PF3D7_1310400 Uncharacterized protein, Plasmodium falciparum

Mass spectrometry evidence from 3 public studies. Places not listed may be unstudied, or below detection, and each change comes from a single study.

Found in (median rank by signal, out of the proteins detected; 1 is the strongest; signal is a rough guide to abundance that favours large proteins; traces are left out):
- cultured cells: no. 1200 of 3800 (2 studies, 420 to 1900)
- gametocytes: no. 1700 of 4300 (1 study)
- asexual blood stage (Plasmodium falciparum with Homo sapiens): no. 2800 of 5900 (1 study)